# Flavobacterium johnsoniae Large ribosomal subunit protein uL5 (rplE) [A5FMY8]

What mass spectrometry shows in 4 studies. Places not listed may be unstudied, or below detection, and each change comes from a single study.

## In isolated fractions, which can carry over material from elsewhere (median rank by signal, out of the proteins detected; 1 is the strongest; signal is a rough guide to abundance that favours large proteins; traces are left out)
  cultured cells, membranes	no. 4 of 1600 (1 study)
  cultured cells, 50S ribosomal subunits	no. 13 of 80 (1 study)
  cultured cells, 70S ribosomes	no. 22 of 81 (1 study)
  cultured cells, outer membrane	no. 200 of 1800 (1 study)
  cultured cells, soluble fraction	no. 400 of 2400 (1 study)